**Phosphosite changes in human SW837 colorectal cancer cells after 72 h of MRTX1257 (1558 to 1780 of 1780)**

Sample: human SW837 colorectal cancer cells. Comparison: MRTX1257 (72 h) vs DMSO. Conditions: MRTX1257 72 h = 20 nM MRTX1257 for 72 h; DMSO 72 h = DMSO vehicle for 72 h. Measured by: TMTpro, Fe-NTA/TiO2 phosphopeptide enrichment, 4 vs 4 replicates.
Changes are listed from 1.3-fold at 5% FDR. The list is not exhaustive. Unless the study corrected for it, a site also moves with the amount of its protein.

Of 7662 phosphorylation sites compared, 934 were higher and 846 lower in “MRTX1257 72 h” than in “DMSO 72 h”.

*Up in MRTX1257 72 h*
Gene name	Site	Accession	Protein	Factor	Consistent replicates
VCL	S346	P18206	Vinculin	1.4×	4/4
TMEM51	S163	Q9NW97	Transmembrane protein 51	1.4×	4/4
ZMYND8	S668	Q9ULU4	MYND-type zinc finger-containing chromatin reader ZMYND8	1.4×	4/4
PDXDC1	T720	Q6P996	Pyridoxal-dependent decarboxylase domain-containing protein 1	1.4×	4/4
TP53BP1	S1635	Q12888	TP53-binding protein 1	1.4×	4/4
TPRN	S418	Q4KMQ1	Taperin	1.4×	4/4
EPB41L1	S540	Q9H4G0	Band 4.1-like protein 1	1.4×	4/4
TJP3	S164	O95049	Tight junction protein ZO-3	1.4×	4/4
SRRM1	S414	Q8IYB3	Serine/arginine repetitive matrix protein 1	1.4×	4/4
CCDC9B	S201	Q6ZUT6	Coiled-coil domain-containing protein 9B	1.4×	4/4
RANBP10	S369	Q6VN20	Ran-binding protein 10	1.4×	4/4
RCC1	S11	P18754	Regulator of chromosome condensation	1.4×	4/4
CARMIL1	T916	Q5VZK9	F-actin-uncapping protein LRRC16A	1.4×	4/4
KLHL22	T605	Q53GT1	Kelch-like protein 22	1.4×	4/4
VGLL4	S101	Q14135	Transcription cofactor vestigial-like protein 4	1.4×	4/4
AHNAK	T4766	Q09666	Neuroblast differentiation-associated protein AHNAK	1.4×	4/4
TJP3	S591	O95049	Tight junction protein ZO-3	1.4×	4/4
AFDN	T1211	P55196	Afadin	1.4×	4/4
PML	S527	P29590	Protein PML	1.4×	4/4
NUCKS1	T179	Q9H1E3	Nuclear ubiquitous casein and cyclin-dependent kinase substrate 1	1.4×	4/4
ATRX	S1992	P46100	Transcriptional regulator ATRX	1.4×	4/4
DPF2	S244	Q92785	Zinc finger protein ubi-d4	1.4×	4/4
PDCD4	S457	Q53EL6	Programmed cell death protein 4	1.4×	4/4
ARFGEF2	S1511	Q9Y6D5	Brefeldin A-inhibited guanine nucleotide-exchange protein 2	1.4×	4/4
SCEL	S68	O95171	Sciellin	1.4×	4/4
GPALPP1	S105	Q8IXQ4	GPALPP motifs-containing protein 1	1.4×	4/4
EBAG9	T41	O00559	Receptor-binding cancer antigen expressed on SiSo cells	1.4×	4/4
PLEKHA6	S476	Q9Y2H5	Pleckstrin homology domain-containing family A member 6	1.4×	4/4
C6orf132	S1160	Q5T0Z8	Uncharacterized protein C6orf132	1.4×	4/4
MYO18A	S1067	Q92614	Unconventional myosin-XVIIIa	1.4×	4/4
KAT7	S102	O95251	Histone acetyltransferase KAT7	1.4×	4/4
LARP1	S521	Q6PKG0	La-related protein 1	1.4×	4/4
PPFIA1	S242	Q13136	Liprin-alpha-1	1.4×	4/4
CLASRP	S456	Q8N2M8	CLK4-associating serine/arginine rich protein	1.4×	4/4
MFAP1	S116	P55081	Microfibrillar-associated protein 1	1.4×	4/4
CDK13	S411	Q14004	Cyclin-dependent kinase 13	1.4×	4/4
PCYT1A	S331	P49585	Choline-phosphate cytidylyltransferase A	1.4×	4/4
PML	T409	P29590	Protein PML	1.4×	4/4
CEP68	S349	Q76N32	Centrosomal protein of 68 kDa	1.4×	4/4
TNIP1	S266	Q15025	TNFAIP3-interacting protein 1	1.4×	4/4
ZMYM3	S51	Q14202	Zinc finger MYM-type protein 3	1.4×	4/4
SRRM1	S740	Q8IYB3	Serine/arginine repetitive matrix protein 1	1.4×	4/4
TRIM28	S601	Q13263	Transcription intermediary factor 1-beta	1.4×	4/4
ZC3H4	S1275	Q9UPT8	Zinc finger CCCH domain-containing protein 4	1.4×	4/4
RPTOR	S863	Q8N122	Regulatory-associated protein of mTOR	1.4×	4/4
CHAMP1	S204	Q96JM3	Chromosome alignment-maintaining phosphoprotein 1	1.4×	4/4
SRSF4	S420	Q08170	Serine/arginine-rich splicing factor 4	1.4×	4/4
NIBAN2	S692	Q96TA1	Protein Niban 2	1.4×	4/4
THRAP3	S535	Q9Y2W1	Thyroid hormone receptor-associated protein 3	1.4×	4/4
FAM83H	S1068	Q6ZRV2	Protein FAM83H	1.4×	4/4
MED1	T1051	Q15648	Mediator of RNA polymerase II transcription subunit 1	1.4×	4/4
PABIR2	S119	Q7Z309	PABIR family member 2	1.4×	4/4
PPFIBP1	T1005	Q86W92	Liprin-beta-1	1.4×	4/4
ABI1	S183	Q8IZP0	Abl interactor 1	1.4×	4/4
PML	S408	P29590	Protein PML	1.4×	4/4
CPSF1	S766	Q10570	Cleavage and polyadenylation specificity factor subunit 1	1.4×	4/4
PLEKHG3	S618	A1L390	Pleckstrin homology domain-containing family G member 3	1.4×	4/4
CAP1	S308	Q01518	Adenylyl cyclase-associated protein 1	1.4×	4/4
PI4K2A	S47	Q9BTU6	Phosphatidylinositol 4-kinase type 2-alpha	1.4×	4/4
SP100	S157	P23497	Nuclear autoantigen Sp-100	1.4×	4/4
NBEAL2	S2739	Q6ZNJ1	Neurobeachin-like protein 2	1.4×	4/4
PTK2B	S375	Q14289	Protein-tyrosine kinase 2-beta	1.4×	4/4
GRAMD2B	S221	Q96HH9	GRAM domain-containing protein 2B	1.4×	4/4
MED13	S890	Q9UHV7	Mediator of RNA polymerase II transcription subunit 13	1.4×	4/4
PML	T867	P29590	Protein PML	1.4×	4/4
SSH3	S484	Q8TE77	Protein phosphatase Slingshot homolog 3	1.4×	4/4
SRRM1	S713	Q8IYB3	Serine/arginine repetitive matrix protein 1	1.4×	4/4
PTPN12	S571	Q05209	Tyrosine-protein phosphatase non-receptor type 12	1.4×	4/4
SEC31A	S799	O94979	Protein transport protein Sec31A	1.4×	4/4
OSBP	S379	P22059	Oxysterol-binding protein 1	1.4×	4/4
AFDN	S246	P55196	Afadin	1.4×	4/4
DAXX	S654	Q9UER7	Death domain-associated protein 6	1.4×	4/4
SYNE2	S4108	Q8WXH0	Nesprin-2	1.4×	4/4
RGS3	S943	P49796	Regulator of G-protein signaling 3	1.4×	4/4
ZNF185	T447	O15231	Zinc finger protein 185	1.4×	4/4
TP53BP1	S525	Q12888	TP53-binding protein 1	1.4×	4/4
PHC3	S842	Q8NDX5	Polyhomeotic-like protein 3	1.4×	4/4
BCL9	S19	O00512	B-cell CLL/lymphoma 9 protein	1.4×	4/4
HNRNPA1	S6	P09651	Heterogeneous nuclear ribonucleoprotein A1	1.4×	4/4
EIF5B	S186	O60841	Eukaryotic translation initiation factor 5B	1.3×	4/4
NGDN	S143	Q8NEJ9	Neuroguidin	1.3×	4/4
PNKP	T118	Q96T60	Bifunctional polynucleotide phosphatase/kinase	1.3×	4/4
ERF	T441	P50548	ETS domain-containing transcription factor ERF	1.3×	4/4
EML3	S156	Q32P44	Echinoderm microtubule-associated protein-like 3	1.3×	4/4
GBF1	S1785	Q92538	Golgi-specific brefeldin A-resistance guanine nucleotide exchange factor 1	1.3×	4/4
SRRM2	S2407	Q9UQ35	Serine/arginine repetitive matrix protein 2	1.3×	4/4
SRRM2	S1890	Q9UQ35	Serine/arginine repetitive matrix protein 2	1.3×	4/4
AHNAK	S216	Q09666	Neuroblast differentiation-associated protein AHNAK	1.3×	4/4
SRF	S224	P11831	Serum response factor	1.3×	4/4
ZNF532	S298	Q9HCE3	Zinc finger protein 532	1.3×	4/4
PLEKHA4	S559	Q9H4M7	Pleckstrin homology domain-containing family A member 4	1.3×	4/4
SIPA1L3	S1364	O60292	Signal-induced proliferation-associated 1-like protein 3	1.3×	4/4
RANBP10	S365	Q6VN20	Ran-binding protein 10	1.3×	4/4
CRYBG2	S441	Q8N1P7	Beta/gamma crystallin domain-containing protein 2	1.3×	4/4
FCHO2	S488	Q0JRZ9	F-BAR domain only protein 2	1.3×	4/4
AFDN	S561	P55196	Afadin	1.3×	4/4
PLEKHA7	S903	Q6IQ23	Pleckstrin homology domain-containing family A member 7	1.3×	4/4
SRRM2	S1972	Q9UQ35	Serine/arginine repetitive matrix protein 2	1.3×	4/4
MMTAG2	S220	Q9BU76	Multiple myeloma tumor-associated protein 2	1.3×	4/4
RAB11FIP1	S496	Q6WKZ4	Rab11 family-interacting protein 1	1.3×	4/4
TRIM2	S440	Q9C040	Tripartite motif-containing protein 2	1.3×	4/4
ARHGAP23	S1393	Q9P227	Rho GTPase-activating protein 23	1.3×	4/4
SCRIB	S1475	Q14160	Protein scribble homolog	1.3×	4/4
KIAA1217	S1461	Q5T5P2	Sickle tail protein homolog	1.3×	4/4
NUFIP2	T220	Q7Z417	FMR1-interacting protein NUFIP2	1.3×	4/4
DIDO1	S1260	Q9BTC0	Death-inducer obliterator 1	1.3×	4/4
HSPB1	S176	P04792	Heat shock protein beta-1	1.3×	4/4
TNKS1BP1	T239	Q9C0C2	182 kDa tankyrase-1-binding protein	1.3×	4/4
DDX41	S21	Q9UJV9	Probable ATP-dependent RNA helicase DDX41	1.3×	4/4
TNKS1BP1	S984	Q9C0C2	182 kDa tankyrase-1-binding protein	1.3×	4/4
BAIAP2	S325	Q9UQB8	BAR/IMD domain-containing adapter protein 2	1.3×	4/4
MFAP1	S118	P55081	Microfibrillar-associated protein 1	1.3×	4/4
MAP2	S654	P11137	Microtubule-associated protein 2	1.3×	4/4
DMTN	S289	Q08495	Dematin	1.3×	4/4
PLEC	T4623	Q15149	Plectin	1.3×	4/4
CCAR2	S569	Q8N163	Cell cycle and apoptosis regulator protein 2	1.3×	4/4
DEPDC5	S525	O75140	GATOR1 complex protein DEPDC5	1.3×	4/4
PRPF40A	S888	O75400	Pre-mRNA-processing factor 40 homolog A	1.3×	4/4
NIBAN1	S602	Q9BZQ8	Protein Niban 1	1.3×	4/4
AHNAK2	S4785	Q8IVF2	Protein AHNAK2	1.3×	4/4
TBC1D9B	S435	Q66K14	TBC1 domain family member 9B	1.3×	4/4
SRSF8	S158	Q9BRL6	Serine/arginine-rich splicing factor 8	1.3×	4/4
MSL1	S442	Q68DK7	Male-specific lethal 1 homolog	1.3×	4/4
TOX4	T180	O94842	TOX high mobility group box family member 4	1.3×	4/4
ZNF185	S519	O15231	Zinc finger protein 185	1.3×	4/4
PHF2	S899	O75151	Lysine-specific demethylase PHF2	1.3×	4/4
KRI1	S628	Q8N9T8	Protein KRI1 homolog	1.3×	4/4
PEAK1	S1036	Q9H792	Inactive tyrosine-protein kinase PEAK1	1.3×	4/4
PRR36	S116	Q9H6K5	Proline-rich protein 36	1.3×	4/4
RETREG3	S260	Q86VR2	Reticulophagy regulator 3	1.3×	4/4
SAMD4A	T424	Q9UPU9	Protein Smaug homolog 1	1.3×	4/4
ELF4	S188	Q99607	ETS-related transcription factor Elf-4	1.3×	4/4
MAP4	T521	P27816	Microtubule-associated protein 4	1.3×	4/4
CGN	S165	Q9P2M7	Cingulin	1.3×	4/4
HABP4	S108	Q5JVS0	Intracellular hyaluronan-binding protein 4	1.3×	4/4
ZSWIM8	S53	A7E2V4	Zinc finger SWIM domain-containing protein 8	1.3×	4/4
DEPDC5	S503	O75140	GATOR1 complex protein DEPDC5	1.3×	4/4
TLE3	S286	Q04726	Transducin-like enhancer protein 3	1.3×	4/4
PI4KA	S257	P42356	Phosphatidylinositol 4-kinase alpha	1.3×	4/4
SRSF5	S250	Q13243	Serine/arginine-rich splicing factor 5	1.3×	4/4
DKC1	S453	O60832	H/ACA ribonucleoprotein complex subunit DKC1	1.3×	4/4
EME1	S15	Q96AY2	Structure-specific endonuclease subunit EME1	1.3×	4/4
SH3BP5L	S30	Q7L8J4	SH3 domain-binding protein 5-like	1.3×	4/4
TMEM201	S441	Q5SNT2	Transmembrane protein 201	1.3×	4/4
FAM110C	S202	Q1W6H9	Protein FAM110C	1.3×	4/4
PABIR1	S189	Q96E09	PPP2R1A-PPP2R2A-interacting phosphatase regulator 1	1.3×	4/4
HSF1	S363	Q00613	Heat shock factor protein 1	1.3×	4/4
PCYT1A	T342	P49585	Choline-phosphate cytidylyltransferase A	1.3×	4/4
C6orf132	S736	Q5T0Z8	Uncharacterized protein C6orf132	1.3×	4/4
RPS6KA3	S369	P51812	Ribosomal protein S6 kinase alpha-3	1.3×	4/4
MICALL2	S153	Q8IY33	MICAL-like protein 2	1.3×	4/4
ARHGEF37	S665	A1IGU5	Rho guanine nucleotide exchange factor 37	1.3×	4/4
AKT1	S126	P31749	RAC-alpha serine/threonine-protein kinase	1.3×	4/4
STXBP5	T762	Q5T5C0	Syntaxin-binding protein 5	1.3×	4/4
BUD13	S354	Q9BRD0	BUD13 homolog	1.3×	4/4

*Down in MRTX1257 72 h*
Gene	Residue	Accession	Protein name	Factor	Consistent replicates
PPP6R3	S525	Q5H9R7	Serine/threonine-protein phosphatase 6 regulatory subunit 3	1.3×	4/4
SMG8	S668	Q8ND04	Nonsense-mediated mRNA decay factor SMG8	1.3×	4/4
TACC3	S71	Q9Y6A5	Transforming acidic coiled-coil-containing protein 3	1.3×	4/4
RB1	T356	P06400	Retinoblastoma-associated protein	1.3×	4/4
CD44	S706	P16070	CD44 antigen	1.3×	4/4
HDLBP	S1237	Q00341	Vigilin	1.3×	4/4
LAT	S40	O43561	Linker for activation of T-cells family member 1	1.3×	4/4
SERBP1	S394	Q8NC51	SERPINE1 mRNA-binding protein 1	1.3×	4/4
LMNB1	S23	P20700	Lamin-B1	1.3×	4/4
SNX29	S810	Q8TEQ0	Sorting nexin-29	1.3×	4/4
CDCA5	S209	Q96FF9	Sororin	1.3×	4/4
TADA3	S298	O75528	Transcriptional adapter 3	1.3×	4/4
USP47	S832	Q96K76	Ubiquitin carboxyl-terminal hydrolase 47	1.3×	4/4
ZNF217	S570	O75362	Zinc finger protein 217	1.3×	4/4
TJP2	S913	Q9UDY2	Tight junction protein 2	1.3×	4/4
USP8	S392	P40818	Ubiquitin carboxyl-terminal hydrolase 8	1.3×	4/4
TJP2	S702	Q9UDY2	Tight junction protein 2	1.3×	4/4
ITGB4	S1483	P16144	Integrin beta-4	1.3×	4/4
PHLDB2	T404	Q86SQ0	Pleckstrin homology-like domain family B member 2	1.3×	4/4
SYVN1	S613	Q86TM6	E3 ubiquitin-protein ligase synoviolin	1.3×	4/4
ATN1	S645	P54259	Atrophin-1	1.3×	4/4
ATF7IP	S496	Q6VMQ6	Activating transcription factor 7-interacting protein 1	1.3×	4/4
CLIP2	S42	Q9UDT6	CAP-Gly domain-containing linker protein 2	1.3×	4/4
RACGAP1	T580	Q9H0H5	Rac GTPase-activating protein 1	1.3×	4/4
OTUD4	S1006	Q01804	OTU domain-containing protein 4	1.3×	4/4
ARHGAP27	S633	Q6ZUM4	Rho GTPase-activating protein 27	1.3×	4/4
ATF7IP	S429	Q6VMQ6	Activating transcription factor 7-interacting protein 1	1.3×	4/4
HCFC1	S1507	P51610	Host cell factor 1	1.3×	4/4
PPP1CA	T320	P62136	Serine/threonine-protein phosphatase PP1-alpha catalytic subunit	1.3×	4/4
EIF2B4	T86	Q9UI10	Translation initiation factor eIF2B subunit delta	1.3×	4/4
FAM53C	S122	Q9NYF3	Protein FAM53C	1.3×	4/4
CD2AP	S542	Q9Y5K6	CD2-associated protein	1.3×	4/4
KLC2	S445	Q9H0B6	Kinesin light chain 2	1.3×	4/4
SNAP29	S77	O95721	Synaptosomal-associated protein 29	1.3×	4/4
LSR	S530	Q86X29	Lipolysis-stimulated lipoprotein receptor	1.3×	4/4
TRIM28	S479	Q13263	Transcription intermediary factor 1-beta	1.3×	4/4
IRAK1	S131	P51617	Interleukin-1 receptor-associated kinase 1	1.3×	4/4
ANLN	S388	Q9NQW6	Anillin	1.3×	4/4
GATAD2A	S340	Q86YP4	Transcriptional repressor p66-alpha	1.3×	4/4
SSH1	S938	Q8WYL5	Protein phosphatase Slingshot homolog 1	1.3×	4/4
TJP2	S170	Q9UDY2	Tight junction protein 2	1.3×	4/4
MAPK1IP1L	S15	Q8NDC0	MAPK-interacting and spindle-stabilizing protein-like	1.3×	4/4
SPINDOC	S82	Q9BUA3	Spindlin interactor and repressor of chromatin-binding protein	1.3×	4/4
CHAF1B	S429	Q13112	Chromatin assembly factor 1 subunit B	1.3×	4/4
SLTM	S909	Q9NWH9	SAFB-like transcription modulator	1.3×	4/4
CFL1	T25	P23528	Cofilin-1	1.3×	4/4
LARP1	S90	Q6PKG0	La-related protein 1	1.3×	4/4
EPHA2	S570	P29317	Ephrin type-A receptor 2	1.3×	4/4
TCOF1	S381	Q13428	Treacle protein	1.3×	4/4
SETD2	S438	Q9BYW2	Histone-lysine N-methyltransferase SETD2	1.3×	4/4
HELZ2	S1253	Q9BYK8	3'-5' exoribonuclease HELZ2	1.3×	4/4
SMTN	S277	P53814	Smoothelin	1.3×	4/4
SYNRG	S812	Q9UMZ2	Synergin gamma	1.3×	4/4
TRIM28	S683	Q13263	Transcription intermediary factor 1-beta	1.3×	4/4
DDX51	S83	Q8N8A6	ATP-dependent RNA helicase DDX51	1.3×	4/4
SHB	S310	Q15464	SH2 domain-containing adapter protein B	1.3×	4/4
TJP1	S617	Q07157	Tight junction protein 1	1.3×	4/4
GTPBP4	S558	Q9BZE4	GTP-binding protein 4	1.3×	4/4
PPFIBP1	S579	Q86W92	Liprin-beta-1	1.3×	4/4
C1orf174	S148	Q8IYL3	UPF0688 protein C1orf174	1.3×	4/4
KIAA1671	S1312	Q9BY89	Uncharacterized protein KIAA1671	1.3×	4/4
CCDC86	S18	Q9H6F5	Coiled-coil domain-containing protein 86	1.3×	4/4
TROAP	S16	Q12815	Tastin	1.3×	4/4
ANKLE2	S662	Q86XL3	Ankyrin repeat and LEM domain-containing protein 2	1.3×	4/4
MAP4K4	S580	O95819	Mitogen-activated protein kinase kinase kinase kinase 4	1.3×	4/4
ASPM	S1103	Q8IZT6	Abnormal spindle-like microcephaly-associated protein	1.3×	4/4
BMP2K	S949	Q9NSY1	BMP-2-inducible protein kinase	1.3×	4/4
MTDH	T143	Q86UE4	Protein LYRIC	1.3×	4/4